CELE_F55F8.2, ATP-dependent RNA helicase, Caenorhabditis elegans

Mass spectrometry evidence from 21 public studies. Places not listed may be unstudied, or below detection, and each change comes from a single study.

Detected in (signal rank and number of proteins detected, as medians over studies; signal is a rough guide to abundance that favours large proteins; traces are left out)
young adult — rank 670 of 4900 (3 studies, 340 to 1400)
gonad — rank 490 of 2500 (1 study)
whole animal — rank 1600 of 5000 (3 studies, 1300 to 2700)
whole body — rank 2000 of 5100 (4 studies, 1700 to 2800)
larva — rank 1700 of 3300 (1 study)
whole organism — rank 2000 of 4100 (6 studies, 1600 to 2400)

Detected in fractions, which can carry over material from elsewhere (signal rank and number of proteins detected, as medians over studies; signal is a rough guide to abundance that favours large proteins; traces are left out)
whole animal, insoluble fraction — rank 720 of 3900 (1 study)

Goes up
whole daf-2(e1370) mutant Caenorhabditis elegans larvae; L3 larvae (exiting dauer) vs dauer larvae: quantified only in L3 larva (n=3)
whole adult Caenorhabditis elegans worms fed E. coli HT115; ncl-1 RNAi vs control RNAi at adult day 2: 1.9× (n=5)
whole adult Caenorhabditis elegans worms fed E. coli HT115; ncl-1 RNAi vs control RNAi at adult day 6: 2× (n=5)
whole adult Caenorhabditis elegans worms fed E. coli HT115; ncl-1 RNAi vs control RNAi at adult day 12: 2.4× (n=5)

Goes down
single whole adult Caenorhabditis elegans worms; adult day 5 vs adult day 1: 1.5× (n=11)
insoluble protein aggregates from Caenorhabditis elegans; day 6 vs day 0, wild type: 2.9× (n=3)
soluble fraction of lysate from non-synchronized hsp-17 deletion Caenorhabditis elegans heated at 37 °C; added Hsp17 vs no added chaperone: 1.9× (n=4)
insoluble fraction of lysate from non-synchronized hsp-17 deletion Caenorhabditis elegans heated at 37 °C; added Sip1 vs no added chaperone: 3× (n=4)
whole adult C. elegans worms; day 5 vs day 1 of adulthood, wild type: 2.5× (n=4)
whole adult C. elegans worms; day 15 vs day 1 of adulthood, wild type: 1.7× (n=4)
whole adult Caenorhabditis elegans worms fed E. coli HT115; tif-1A RNAi vs control RNAi at adult day 12: 2.1× (n=5)
whole adult Caenorhabditis elegans worms fed E. coli HT115; adult day 12 vs adult day 2, both control RNAi: 2.3× (n=5)

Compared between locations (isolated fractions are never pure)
Caenorhabditis elegans; gonad vs intestine, single-worm tissue: 77× higher (n=6)
Caenorhabditis elegans; gonad vs intestine, tissue pooled from five worms: 6.1× higher (n=4)
Caenorhabditis elegans; gonad vs intestine: 18× higher (n=3)